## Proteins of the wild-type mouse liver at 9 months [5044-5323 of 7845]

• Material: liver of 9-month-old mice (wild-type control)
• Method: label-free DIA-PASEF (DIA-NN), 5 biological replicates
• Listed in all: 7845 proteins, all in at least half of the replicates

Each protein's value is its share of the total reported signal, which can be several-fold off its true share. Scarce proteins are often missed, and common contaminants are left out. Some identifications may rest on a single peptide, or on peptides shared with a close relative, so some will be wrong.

rank,gene,protein_id,protein_name,share (ppm),detected_in
5044,Scyl3,Q9DBQ7,Protein-associating with the carboxyl-terminal domain of ezrin,7.1,5/5
5045,Hamp2,Q80T19,Hepcidin-2,7.1,5/5
5046,Gtf3c3,Q3TMP1,"General transcription factor IIIC, polypeptide 3",7.1,5/5
5047,Slc6a6,O35316,Sodium- and chloride-dependent taurine transporter,7.1,5/5
5048,Srp19,Q9D7A6,Signal recognition particle 19 kDa protein,7.1,5/5
5049,Slc30a1,Q60738,Proton-coupled zinc antiporter SLC30A1,7.1,5/5
5050,Q3TQI7,Q3TQI7,Splicing factor C9orf78 homolog,7.1,5/5
5051,Plekhf2,Q91WB4,Pleckstrin homology domain-containing family F member 2,7.1,5/5
5052,Phax,Q9JJT9,Phosphorylated adapter RNA export protein,7.1,5/5
5053,Ccdc86,Q9JJ89,Coiled-coil domain-containing protein 86,7.1,5/5
5054,Fgfr1op2,Q9CRA9,FGFR1 oncogene partner 2 homolog,7.1,5/5
5055,Diablo,Q9JIQ3,Diablo IAP-binding mitochondrial protein,7,5/5
5056,Cdk17,Q8K0D0,Cyclin-dependent kinase 17,7,5/5
5057,Utp4,Q8R2N2,U3 small nucleolar RNA-associated protein 4 homolog,7,5/5
5058,Bet1l,O35153,BET1-like protein,7,5/5
5059,Crp,P14847,C-reactive protein,7,5/5
5060,Ighv1-42,A0A075B5V6,Immunoglobulin heavy variable V1-42,7,5/5
5061,Rnf214,Q8BFU3,RING finger protein 214,7,5/5
5062,Gng11,P61953,Guanine nucleotide-binding protein G(I)/G(S)/G(O) subunit gamma-11,7,5/5
5063,Ube2a,Q9Z255,Ubiquitin-conjugating enzyme E2 A,7,5/5
5064,Exosc2,Q8VBV3,Exosome complex component RRP4,7,5/5
5065,Anapc2,Q8BZQ7,Anaphase-promoting complex subunit 2,7,5/5
5066,Bad,Q61337,Bcl2-associated agonist of cell death,7,5/5
5067,Zhx3,Q8C0Q2,Zinc fingers and homeoboxes protein 3,7,5/5
5068,Ttf2,Q5NC05,Transcription termination factor 2,7,5/5
5069,Mfsd10,Q9D2V8,Major facilitator superfamily domain-containing protein 10,7,5/5
5070,Trmt6,Q8CE96,tRNA (adenine(58)-N(1))-methyltransferase non-catalytic subunit TRM6,7,5/5
5071,Thada,A8C756,tRNA (32-2'-O)-methyltransferase regulator THADA,7,5/5
5072,Ciao2b,Q9D187,Cytosolic iron-sulfur assembly component 2B,7,5/5
5073,Uqcc1,Q9CWU6,Ubiquinol-cytochrome c reductase complex assembly factor 1,7,5/5
5074,Nexn,Q7TPW1,Nexilin,7,4/5
5075,Mtif3,Q9CZD5,"Translation initiation factor IF-3, mitochondrial",7,5/5
5076,Rel,P15307,Proto-oncogene c-Rel,7,5/5
5077,Smoc1,Q8BLY1,SPARC-related modular calcium-binding protein 1,7,5/5
5078,2900026A02Rik,A0A1D5RLN6,RIKEN cDNA 2900026A02 gene,7,5/5
5079,Sdc1,P18828,Syndecan-1,6.9,5/5
5080,Ints5,Q8CHT3,Integrator complex subunit 5,6.9,5/5
5081,Nelfcd,Q922L6,Negative elongation factor D,6.9,5/5
5082,Irf5,P56477,Interferon regulatory factor 5,6.9,5/5
5083,Apof,Q91V80,Apolipoprotein F,6.9,5/5
5084,Crygn,Q8VHL5,Gamma-crystallin N,6.9,5/5
5085,Riok3,Q9DBU3,Serine/threonine-protein kinase RIO3,6.9,5/5
5086,Rmc1,Q8VC42,Regulator of MON1-CCZ1 complex,6.9,5/5
5087,Nol10,Q5RJG1,Nucleolar protein 10,6.9,5/5
5088,Tbl1x,Q9QXE7,F-box-like/WD repeat-containing protein TBL1X,6.9,5/5
5089,Mrps33,Q9D2R8,Small ribosomal subunit protein mS33,6.9,5/5
5090,Pigk,Q9CXY9,GPI-anchor transamidase,6.9,5/5
5091,Fmod,P50608,Fibromodulin,6.9,5/5
5092,Grwd1,Q810D6,Glutamate-rich WD repeat-containing protein 1,6.9,5/5
5093,Tmtc3,Q8BRH0,Protein O-mannosyl-transferase TMTC3,6.9,5/5
5094,Pglyrp2,Q8VCS0,N-acetylmuramoyl-L-alanine amidase,6.9,5/5
5095,Ddhd1,Q80YA3,Phospholipase DDHD1,6.9,5/5
5096,Reep5,G3X8R0,Receptor expression-enhancing protein,6.9,5/5
5097,Ppp2cb,P62715,Serine/threonine-protein phosphatase 2A catalytic subunit beta isoform,6.9,5/5
5098,Lrrc20,Q8CI70,Leucine-rich repeat-containing protein 20,6.9,5/5
5099,Ankh,Q9JHZ2,Mineralization regulator ANKH,6.9,5/5
5100,Mcrip1,Q3UGS4,Mapk-regulated corepressor-interacting protein 1,6.9,5/5
5101,Them6,Q80ZW2,Protein THEM6,6.8,5/5
5102,Asb6,Q91ZU1,Ankyrin repeat and SOCS box protein 6,6.8,5/5
5103,Chd8,Q09XV5,Chromodomain-helicase-DNA-binding protein 8,6.8,5/5
5104,Szrd1,Q6NXN1,SUZ RNA-binding domain-containing,6.8,5/5
5105,Ercc2,O08811,General transcription and DNA repair factor IIH helicase subunit XPD,6.8,5/5
5106,Magi3,Q9EQJ9,"Membrane-associated guanylate kinase, WW and PDZ domain-containing protein 3",6.8,5/5
5107,Slc35b1,P97858,Solute carrier family 35 member B1,6.8,5/5
5108,Stam2,O88811,Signal transducing adapter molecule 2,6.8,5/5
5109,Eri3,Q8C460,ERI1 exoribonuclease 3,6.8,5/5
5110,Nrp1,P97333,Neuropilin-1,6.8,5/5
5111,C7,D3YXF5,Complement component C7,6.8,4/5
5112,Tmem86b,Q497J1,Lysoplasmalogenase TMEM86B,6.8,5/5
5113,Ube2q1,Q7TSS2,Ubiquitin-conjugating enzyme E2 Q1,6.8,5/5
5114,Kalrn,A2CG49,Kalirin,6.8,5/5
5115,Rab17,P35292,Ras-related protein Rab-17,6.8,5/5
5116,Rfc2,Q9WUK4,Replication factor C subunit 2,6.8,5/5
5117,C2,P21180,Complement C2,6.8,5/5
5118,Tmem63a,Q91YT8,Mechanosensitive cation channel TMEM63A,6.8,5/5
5119,Rhbg,Q8BUX5,Ammonium transporter Rh type B,6.8,5/5
5120,Arhgap12,Q8C0D4,Rho GTPase-activating protein 12,6.8,5/5
5121,Pde3b,Q61409,"cGMP-inhibited 3',5'-cyclic phosphodiesterase 3B",6.8,5/5
5122,Rpf2,Q9JJ80,Ribosome production factor 2 homolog,6.8,5/5
5123,Eed,Q921E6,Polycomb protein EED,6.8,5/5
5124,Dbn1,Q9QXS6,Drebrin,6.8,5/5
5125,Rbbp5,Q8BX09,Retinoblastoma-binding protein 5,6.8,5/5
5126,Trim47,Q8C0E3,E3 ubiquitin-protein ligase TRIM47,6.8,5/5
5127,Nudt6,Q8CH40,Nucleoside diphosphate-linked moiety X motif 6,6.8,5/5
5128,Rint1,Q8BZ36,RAD50-interacting protein 1,6.8,5/5
5129,Fsd2,Q8BZ52,Fibronectin type III and SPRY domain-containing protein 2,6.7,3/5
5130,Ncbp3,Q8BZR9,Nuclear cap-binding protein subunit 3,6.7,5/5
5131,Trav14d-3-dv8,A0A075B619,T cell receptor alpha variable 14D-3-DV8,6.7,5/5
5132,Ighv4-1,A0A075B5R5,Immunoglobulin heavy variable 4-1,6.7,5/5
5133,Mrps21,P58059,Small ribosomal subunit protein bS21m,6.7,5/5
5134,Gtf3c5,Q8R2T8,General transcription factor 3C polypeptide 5,6.7,5/5
5135,Prkg1,P0C605,cGMP-dependent protein kinase 1,6.7,5/5
5136,Dcp1a,Q91YD3,mRNA-decapping enzyme 1A,6.7,5/5
5137,Polr2c,P97760,DNA-directed RNA polymerase II subunit RPB3,6.7,5/5
5138,Nectin3,Q9JLB9,Nectin-3,6.7,5/5
5139,Ltbp4,Q8K4G1,Latent-transforming growth factor beta-binding protein 4,6.7,4/5
5140,Myd88,P22366,Myeloid differentiation primary response protein MyD88,6.7,5/5
5141,Stx17,Q9D0I4,Syntaxin-17,6.7,5/5
5142,Snx15,Q91WE1,Sorting nexin-15,6.7,5/5
5143,Psme3ip1,Q91WE2,PSME3-interacting protein,6.7,5/5
5144,Ddx31,Q6NZQ2,ATP-dependent DNA helicase DDX31,6.7,5/5
5145,Utp6,Q8VCY6,U3 small nucleolar RNA-associated protein 6 homolog,6.7,5/5
5146,Ncald,Q91X97,Neurocalcin-delta,6.7,5/5
5147,Sytl4,Q9R0Q1,Synaptotagmin-like protein 4,6.7,5/5
5148,Ctso,Q8BM88,Cathepsin O,6.7,5/5
5149,Cwc25,Q9DBF7,Pre-mRNA-splicing factor CWC25 homolog,6.7,5/5
5150,Fam50a,Q9WV03,Protein FAM50A,6.7,5/5
5151,Gosr2,O35166,Golgi SNAP receptor complex member 2,6.7,5/5
5152,Arl5a,Q80ZU0,ADP-ribosylation factor-like protein 5A,6.7,5/5
5153,Cpd,O89001,Carboxypeptidase D,6.7,5/5
5154,Nudcd3,Q8R1N4,NudC domain-containing protein 3,6.6,5/5
5155,Tmem258,P61166,Dolichyl-diphosphooligosaccharide--protein glycosyltransferase subunit TMEM258,6.6,5/5
5156,Gp5,O08742,Platelet glycoprotein V,6.6,5/5
5157,Ptar1,A0A494B9V8,Protein prenyltransferase alpha subunit repeat containing 1,6.6,4/5
5158,Hycc1,Q6P9N1,Hyccin,6.6,5/5
5159,Pars2,Q8CFI5,"Probable proline--tRNA ligase, mitochondrial",6.6,5/5
5160,Sfswap,Q3USH5,"Splicing factor, suppressor of white-apricot homolog",6.6,5/5
5161,Tyms,P07607,Thymidylate synthase,6.6,5/5
5162,Dhrs7c,Q8CHS7,Dehydrogenase/reductase SDR family member 7C,6.6,4/5
5163,Rnaseh2b,Q80ZV0,Ribonuclease H2 subunit B,6.6,5/5
5164,Rtn1,Q8K0T0,Reticulon-1,6.6,5/5
5165,Cog6,A0A0R4J0L5,Conserved oligomeric Golgi complex subunit 6,6.6,5/5
5166,Ppp6r2,Q8R3Q2,Serine/threonine-protein phosphatase 6 regulatory subunit 2,6.6,5/5
5167,Xiap,Q60989,E3 ubiquitin-protein ligase XIAP,6.6,5/5
5168,Alg12,Q8VDB2,"Dol-P-Man:Man(7)GlcNAc(2)-PP-Dol alpha-1,6-mannosyltransferase",6.6,5/5
5169,Yipf4,Q8C407,Protein YIPF4,6.6,5/5
5170,Aldh3b1,Q80VQ0,Aldehyde dehydrogenase family 3 member B1,6.6,5/5
5171,Pgm2l1,Q8CAA7,"Glucose 1,6-bisphosphate synthase",6.6,5/5
5172,Q91WE4,Q91WE4,UPF0729 protein C18orf32 homolog,6.6,5/5
5173,Vps26c,O35075,Vacuolar protein sorting-associated protein 26C,6.6,5/5
5174,Nck2,O55033,Cytoplasmic protein NCK2,6.6,5/5
5175,Dr1,Q91WV0,Protein Dr1,6.6,5/5
5176,Usp16,Q99LG0,Ubiquitin carboxyl-terminal hydrolase 16,6.6,5/5
5177,Polr1c,P52432,DNA-directed RNA polymerases I and III subunit RPAC1,6.6,5/5
5178,Slc7a6os,Q7TPE5,Probable RNA polymerase II nuclear localization protein SLC7A6OS,6.6,5/5
5179,Igkv7-33,P01632,Ig kappa chain V-I region S107A,6.6,5/5
5180,Rbm26,Q6NZN0,RNA-binding protein 26,6.6,5/5
5181,Igkv2-137,A0A0B4J1H6,Immunoglobulin kappa chain variable 2-137,6.5,5/5
5182,Ftsj3,Q9DBE9,pre-rRNA 2'-O-ribose RNA methyltransferase FTSJ3,6.5,5/5
5183,Rrp15,Q9CYX7,RRP15-like protein,6.5,5/5
5184,Commd1,Q8K4M5,COMM domain-containing protein 1,6.5,5/5
5185,Frmd8,Q3UFK8,FERM domain-containing protein 8,6.5,5/5
5186,Iqank1,Q3TYL0,IQ motif and ankyrin repeat domain-containing protein 1,6.5,5/5
5187,Rapgef4,Q9EQZ6,Rap guanine nucleotide exchange factor 4,6.5,5/5
5188,Psmg3,Q9CZH3,Proteasome assembly chaperone 3,6.5,5/5
5189,Itga8,A2ARA8,Integrin alpha-8,6.5,5/5
5190,Ttyh2,Q3TH73,Protein tweety homolog 2,6.5,5/5
5191,Rbms1,Q91W59,"RNA-binding motif, single-stranded-interacting protein 1",6.5,5/5
5192,Pdzd11,Q9CZG9,PDZ domain-containing protein 11,6.5,5/5
5193,Yeats4,Q9CR11,YEATS domain-containing protein 4,6.5,5/5
5194,Impact,O55091,Protein IMPACT,6.5,5/5
5195,Caskin2,Q8VHK1,Caskin-2,6.5,5/5
5196,Gmip,Q6PGG2,GEM-interacting protein,6.5,5/5
5197,Ago3,Q8CJF9,Protein argonaute-3,6.5,5/5
5198,App,P12023,Amyloid-beta precursor protein,6.5,5/5
5199,Cd99l2,Q8BIF0,CD99 antigen-like protein 2,6.5,5/5
5200,Wwox,Q91WL8,WW domain-containing oxidoreductase,6.5,5/5
5201,Abcc4,E9Q236,ATP-binding cassette sub-family C member 4,6.5,5/5
5202,Adgre1,Q61549,Adhesion G protein-coupled receptor E1,6.5,5/5
5203,Slc12a2,P55012,Solute carrier family 12 member 2,6.5,5/5
5204,Eral1,Q9CZU4,"GTPase Era, mitochondrial",6.5,5/5
5205,Rcsd1,Q3UZA1,CapZ-interacting protein,6.5,5/5
5206,Serinc1,Q9QZI8,Serine incorporator 1,6.5,5/5
5207,Arb2a,Q3TNH5,Cotranscriptional regulator ARB2A,6.5,5/5
5208,Gimap9,G3X987,GTPase IMAP family member 9,6.5,5/5
5209,Gtpbp8,Q9CY28,GTP-binding protein 8,6.5,5/5
5210,Sh3pxd2a,O89032,SH3 and PX domain-containing protein 2A,6.4,5/5
5211,Dusp12,Q9D0T2,Dual specificity protein phosphatase 12,6.4,5/5
5212,Tmem143,Q8VD26,Transmembrane protein 143,6.4,5/5
5213,Khdrbs3,Q9R226,"KH domain-containing, RNA-binding, signal transduction-associated protein 3",6.4,5/5
5214,Cnih4,Q9CX13,Protein cornichon homolog 4,6.4,5/5
5215,Tbck,Q8BM85,TBC domain-containing protein kinase-like protein,6.4,5/5
5216,Sumf1,Q8R0F3,Formylglycine-generating enzyme,6.4,5/5
5217,Micos10,Q7TNS2,MICOS complex subunit Mic10,6.4,5/5
5218,Dnaaf5,B9EJR8,Dynein axonemal assembly factor 5,6.4,5/5
5219,Ptprm,P28828,Receptor-type tyrosine-protein phosphatase mu,6.4,5/5
5220,Eef1akmt1,Q9CY45,EEF1A lysine methyltransferase 1,6.4,5/5
5221,Rabggtb,P53612,Geranylgeranyl transferase type-2 subunit beta,6.4,5/5
5222,Mrtfb,P59759,Myocardin-related transcription factor B,6.4,5/5
5223,Shoc2,O88520,Leucine-rich repeat protein SHOC-2,6.4,5/5
5224,Nop14,Q8R3N1,Nucleolar protein 14,6.4,5/5
5225,Toe1,Q9D2E2,Target of EGR1 protein 1,6.4,5/5
5226,Brat1,Q8C3R1,Integrator complex assembly factor BRAT1,6.4,5/5
5227,Fndc3b,Q6NWW9,Fibronectin type III domain-containing protein 3B,6.4,3/5
5228,Prmt9,Q3U3W5,Protein arginine N-methyltransferase 9,6.4,5/5
5229,Phaf1,Q922R1,Phagosome assembly factor 1,6.4,5/5
5230,Gltp,Q9JL62,Glycolipid transfer protein,6.4,5/5
5231,Podxl,Q9R0M4,Podocalyxin,6.4,5/5
5232,Mul1,Q8VCM5,Mitochondrial ubiquitin ligase activator of NFKB 1,6.4,5/5
5233,Bckdk,O55028,Branched-chain alpha-ketoacid dehydrogenase kinase,6.4,5/5
5234,Ankrd13a,Q80UP5,Ankyrin repeat domain-containing protein 13A,6.4,5/5
5235,Bcr,Q6PAJ1,Breakpoint cluster region protein,6.4,5/5
5236,Mical3,Q8CJ19,[F-actin]-monooxygenase MICAL3,6.4,5/5
5237,Dnajc25,A2ALW5,DnaJ homolog subfamily C member 25,6.3,5/5
5238,Dnajc10,Q9DC23,DnaJ homolog subfamily C member 10,6.3,5/5
5239,Cant1,Q8VCF1,Soluble calcium-activated nucleotidase 1,6.3,5/5
5240,Osbpl2,Q8BX94,Oxysterol-binding protein-related protein 2,6.3,5/5
5241,Tmem223,Q9CQE2,Transmembrane protein 223,6.3,5/5
5242,Ano10,Q8BH79,Anoctamin-10,6.3,5/5
5243,Wdr45b,Q9CR39,WD repeat domain phosphoinositide-interacting protein 3,6.3,5/5
5244,Ankzf1,Q80UU1,tRNA endonuclease ANKZF1,6.3,5/5
5245,Chm,Q9QXG2,Rab proteins geranylgeranyltransferase component A 1,6.3,5/5
5246,Nudt13,Q8JZU0,"NAD(P)H pyrophosphatase NUDT13, mitochondrial",6.3,5/5
5247,Ltbp1,Q8CG19,Latent-transforming growth factor beta-binding protein 1,6.3,5/5
5248,Zfand2b,Q91X58,AN1-type zinc finger protein 2B,6.3,5/5
5249,Elmod2,Q8BGF6,ELMO domain-containing protein 2,6.3,5/5
5250,Saa1,P05366,Serum amyloid A-1 protein,6.3,5/5
5251,Adissp,Q9D1K7,Adipose-secreted signaling protein,6.3,5/5
5252,Mycbp2,Q7TPH6,E3 ubiquitin-protein ligase MYCBP2,6.3,5/5
5253,Surf6,P70279,Surfeit locus protein 6,6.3,5/5
5254,Nkiras2,Q9CR56,NF-kappa-B inhibitor-interacting Ras-like protein 2,6.3,5/5
5255,Nol6,Q8R5K4,Nucleolar protein 6,6.3,5/5
5256,Rbm22,Q8BHS3,Pre-mRNA-splicing factor RBM22,6.2,5/5
5257,Map2k6,P70236,Dual specificity mitogen-activated protein kinase kinase 6,6.2,5/5
5258,Bcl10,Q9Z0H7,B-cell lymphoma/leukemia 10,6.2,5/5
5259,Minpp1,Q9Z2L6,Multiple inositol polyphosphate phosphatase 1,6.2,5/5
5260,Taf9b,Q6NZA9,Transcription initiation factor TFIID subunit 9B,6.2,5/5
5261,Dapk2,Q8VDF3,Death-associated protein kinase 2,6.2,5/5
5262,Arhgef18,Q6P9R4,Rho guanine nucleotide exchange factor 18,6.2,5/5
5263,Tyw5,A2RSX7,tRNA wybutosine-synthesizing protein 5,6.2,5/5
5264,Mast3,Q3U214,Microtubule-associated serine/threonine-protein kinase 3,6.2,5/5
5265,Ctu2,Q3U308,Cytoplasmic tRNA 2-thiolation protein 2,6.2,5/5
5266,Rft1,Q8C3B8,Man(5)GlcNAc(2)-PP-dolichol translocation protein RFT1,6.2,5/5
5267,Aven,Q9D9K3,Cell death regulator Aven,6.2,5/5
5268,Cst3,P21460,Cystatin-C,6.2,5/5
5269,Med9,Q8VCS6,Mediator of RNA polymerase II transcription subunit 9,6.2,5/5
5270,Bloc1s1,O55102,Biogenesis of lysosome-related organelles complex 1 subunit 1,6.2,5/5
5271,Mtmr2,Q9Z2D1,"Phosphatidylinositol-3,5-bisphosphate 3-phosphatase MTMR2",6.2,5/5
5272,Clcn7,O70496,H(+)/Cl(-) exchange transporter 7,6.2,5/5
5273,Nop9,Q8BMC4,Nucleolar protein 9,6.2,5/5
5274,Enoph1,Q8BGB7,Enolase-phosphatase E1,6.2,5/5
5275,Gatd3a,A0A1W2P870,Glutamine amidotransferase like class 1 domain containing 3A,6.2,5/5
5276,Dmap1,Q9JI44,DNA methyltransferase 1-associated protein 1,6.2,5/5
5277,Plpp1,Q61469,Phospholipid phosphatase 1,6.2,5/5
5278,Cdk4,P30285,Cyclin-dependent kinase 4,6.2,5/5
5279,Rhpn2,Q8BWR8,Rhophilin-2,6.2,5/5
5280,Stradb,Q8K4T3,STE20-related kinase adapter protein beta,6.1,5/5
5281,Pdlim3,O70209,PDZ and LIM domain protein 3,6.1,5/5
5282,Ints9,Q8K114,Integrator complex subunit 9,6.1,5/5
5283,Strbp,Q91WM1,Spermatid perinuclear RNA-binding protein,6.1,5/5
5284,Gab1,Q9QYY0,GRB2-associated-binding protein 1,6.1,5/5
5285,Golga7,Q91W53,Golgin subfamily A member 7,6.1,5/5
5286,Ttc27,Q8CD92,Tetratricopeptide repeat protein 27,6.1,5/5
5287,Ocln,Q61146,Occludin,6.1,5/5
5288,Exoc3l2,D3YUP5,Exocyst complex component 3-like 2,6.1,5/5
5289,Notch2,O35516,Neurogenic locus notch homolog protein 2,6.1,5/5
5290,Epb41l1,Q9Z2H5,Band 4.1-like protein 1,6.1,5/5
5291,Ttc9c,Q810A3,Tetratricopeptide repeat protein 9C,6.1,5/5
5292,Mrpl33,Q9CQP0,Large ribosomal subunit protein bL33m,6.1,5/5
5293,Adgrl2,Q8JZZ7,Adhesion G protein-coupled receptor L2,6.1,5/5
5294,Polr2e,Q80UW8,"DNA-directed RNA polymerases I, II, and III subunit RPABC1",6.1,5/5
5295,H2-Eb1,P18468,"H-2 class II histocompatibility antigen, I-A beta chain",6.1,5/5
5296,Itgam,P05555,Integrin alpha-M,6.1,3/5
5297,Abcg8,Q9DBM0,ATP-binding cassette sub-family G member 8,6.1,5/5
5298,Trp53rka,Q5U452,non-specific serine/threonine protein kinase,6.1,5/5
5299,Pram1,Q6BCL1,PML-RARA-regulated adapter molecule 1,6.1,3/5
5300,Bcl2l1,Q64373,Bcl-2-like protein 1,6,5/5
5301,Emc6,Q9CQW0,ER membrane protein complex subunit 6,6,5/5
5302,Pfdn4,E9Q6U4,Prefoldin subunit 4,6,5/5
5303,Angptl3,Q9R182,Angiopoietin-related protein 3,6,5/5
5304,Dcaf5,Q80T85,DDB1- and CUL4-associated factor 5,6,5/5
5305,Figla,O55208,Factor in the germline alpha,6,5/5
5306,Ugt1a7,Q6ZQM8,UDP-glucuronosyltransferase 1A7,6,5/5
5307,Fat1,A0A087WRT4,FAT atypical cadherin 1,6,5/5
5308,Slc25a40,Q8BGP6,Mitochondrial glutathione transporter SLC25A40,6,5/5
5309,Dnlz,Q9D113,DNL-type zinc finger protein,6,5/5
5310,Scamp4,Q9JKV5,Secretory carrier-associated membrane protein 4,6,5/5
5311,Kcnab2,P62482,Voltage-gated potassium channel subunit beta-2,6,5/5
5312,Serpinb8,O08800,Serpin B8,6,5/5
5313,Itpk1,Q8BYN3,Inositol-tetrakisphosphate 1-kinase,6,5/5
5314,Raf1,Q99N57,RAF proto-oncogene serine/threonine-protein kinase,6,5/5
5315,Map1a,Q9QYR6,Microtubule-associated protein 1A,6,4/5
5316,Pm20d2,A3KG59,Xaa-Arg dipeptidase,6,5/5
5317,Lipc,P27656,Hepatic triacylglycerol lipase,6,5/5
5318,Eepd1,Q3TGW2,Endonuclease/exonuclease/phosphatase family domain-containing protein 1,6,5/5
5319,Rab8b,P61028,Ras-related protein Rab-8B,6,5/5
5320,Ptbp2,Q91Z31,Polypyrimidine tract-binding protein 2,6,5/5
5321,Ap4m1,Q9JKC7,AP-4 complex subunit mu-1,6,5/5
5322,Cfd,P03953,Complement factor D,6,5/5
5323,Phldb1,Q6PDH0,Pleckstrin homology-like domain family B member 1,6,4/5